Title: m-Tyramine sulfate

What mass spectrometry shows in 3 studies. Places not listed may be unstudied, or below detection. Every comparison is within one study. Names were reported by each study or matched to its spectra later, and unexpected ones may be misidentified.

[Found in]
- blood plasma (Homo sapiens) | 2 studies
- urine (Homo sapiens) | 1 study

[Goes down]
- during COVID-19 vs before COVID-19 diagnosis [plasma of patients with COVID-19]: 1.8× (n=86)